LPC O-20:5

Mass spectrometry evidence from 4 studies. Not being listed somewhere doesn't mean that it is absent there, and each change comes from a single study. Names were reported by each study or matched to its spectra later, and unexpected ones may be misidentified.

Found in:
- liver (Mus musculus) | 3 studies
- brain organoids (Homo sapiens) | 1 study

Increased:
- human iPSC-derived brain organoids; PTEN and TP53 knockout vs wild type, both 4 months old: 2x (n=5)
- human iPSC-derived brain organoids; PTEN, TP53, CDKN2A and CDKN2B knockout vs wild type, both 4 months old: 1.6x (n=5)